== RHOU (Rho-related GTP-binding protein RhoU), Homo sapiens [Q7L0Q8] ==

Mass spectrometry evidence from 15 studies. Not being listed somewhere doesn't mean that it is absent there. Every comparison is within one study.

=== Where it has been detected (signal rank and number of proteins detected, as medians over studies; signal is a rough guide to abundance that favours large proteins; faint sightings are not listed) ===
* T-ALL cells [no. 2400 of 7500 (1 study)]
* granulosa cells [no. 3100 of 5700 (1 study)]
* embryoid bodies [no. 4100 of 8900 (1 study)]
* Ishikawa cells [no. 3800 of 6800 (1 study)]
* Huh7 cells [no. 4700 of 9800 (3 studies, 2500 to 5600)]
* 22Rv1 cells [no. 4400 of 7300 (1 study)]

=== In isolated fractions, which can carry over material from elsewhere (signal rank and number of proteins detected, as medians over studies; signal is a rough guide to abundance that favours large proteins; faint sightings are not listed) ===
* HEK293T cells, lysosomes [no. 110 of 2700 (1 study)]

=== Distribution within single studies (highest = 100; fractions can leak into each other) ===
* SK-BR-3 cells 100, MCF7 cells 66, BT-549 cells 62, HCC1569 cells 56, down to HCC1954 cells 35
* embryoid bodies 100, foreskin fibroblasts 21, embryonic stem cells 19
* MOLT-14 cells 100, MOLT-13 cells 54, RPMI-8402 cells 43, A3 cells 28, down to MOLT-16 cells 2

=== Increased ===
* embryoid body differentiation vs undifferentiated stem cells — embryoid bodies differentiated from human HS980 embryonic stem cells vs human HS980 embryonic stem cells — 5.1-fold (n=3)
* 10 mM FAC vs untreated — human Huh7 hepatoma cells — 1.7-fold (n=4)

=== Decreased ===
* triciribine (6 h) vs DMSO (6 h) — human ALL-SIL T-cell acute lymphoblastic leukemia cells — 1.3-fold (n=4)
* TSPAN2 overexpression vs CD63 overexpression — extracellular vesicles from human HEK-293T cells — 1.6-fold (n=3)
* passage 0 vs day 17 of differentiation — human induced pluripotent stem cells differentiated into keratinocytes in culture — quantified only in Day 17 (n=5)
* squamous cell carcinoma vs adenocarcinoma — early-stage non-small cell lung cancer tumours — 1.6-fold (n=32)